SPDSYN2, Spermidine synthase 2 in Arabidopsis thaliana [O48661]

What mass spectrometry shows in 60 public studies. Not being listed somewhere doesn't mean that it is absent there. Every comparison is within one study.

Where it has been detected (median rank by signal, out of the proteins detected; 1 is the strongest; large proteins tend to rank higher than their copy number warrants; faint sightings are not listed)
* seedling (Arabidopsis thaliana with Actinacidiphila cocklensis)	#610 of 2400 (1 study)
* seedling (Arabidopsis thaliana with Actinacidiphila bryophytorum)	#640 of 2400 (1 study)
* embryo	#610 of 1900 (1 study)
* mature pollen	#880 of 3700 (1 study)
* seedling	#970 of 3800 (19 studies, middle half 920 to 1200)
* whole plant	#1100 of 4600 (5 studies, 720 to 2200)
* leaf	#860 of 2600 (13 studies, middle half 740 to 1000)
* root	#1200 of 4800 (7 studies, 390 to 2700)
* rosette	#1100 of 3800 (3 studies, 700 to 2200)
* cultured cells	#1100 of 3500 (3 studies, 1100 to 1200)
* cell suspension culture	#1400 of 4800 (1 study)
* shoot	#1400 of 4400 (5 studies, 500 to 3600)
* leaf epidermis	#1300 of 3700 (1 study)
* leaf epidermis (Arabidopsis thaliana with Fusarium graminearum)	#1300 of 3600 (1 study)
* seed	#940 of 1400 (3 studies, 510 to 1800)

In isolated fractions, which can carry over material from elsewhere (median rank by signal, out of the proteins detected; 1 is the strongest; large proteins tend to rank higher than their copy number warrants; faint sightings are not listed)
* seed, polysomes	#890 of 6400 (1 study)
* cell suspension culture, soluble fraction	#1200 of 6000 (1 study)
* seed, monosomes	#1400 of 6300 (1 study)

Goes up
* phosphate vs phosphate-starved [Arabidopsis thaliana suspension cell cultures]: 1.5x (n=4)
* imbibed (48 h) vs freshly harvested seeds, polysomal fraction [seeds of Arabidopsis thaliana accession Col-0]: 4.6x (n=3)
* 48 h white light vs 0 h (etiolated) [whole seedlings of Arabidopsis thaliana Col-0 grown 3 days in the dark]: 1.6x (n=3)
* 72 h white light vs 0 h (etiolated) [whole seedlings of Arabidopsis thaliana Col-0 grown 3 days in the dark]: 1.7x (n=3)
* 96 h white light vs 0 h (etiolated) [whole seedlings of Arabidopsis thaliana Col-0 grown 3 days in the dark]: 1.9x (n=3)
* 150 mM NaCl for 2 days vs untreated, in Col-0 [seedlings of Arabidopsis thaliana Col-0]: 3.8x (n=3)

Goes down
* jasmonic acid vs control medium [chromatin-enriched fraction of 5-day-old etiolated Arabidopsis thaliana al6 mutant seedling shoots]: quantified only in al6 control (n=3)
* top1top2 double knockout vs wild type Col-0 [endogenous peptides extracted from leaves of 6-week-old Arabidopsis thaliana plants]: 2.2x (n=3)
* 72 h vs 48 h after imbibition [seeds of Arabidopsis thaliana Col-0]: 2.3x (n=3)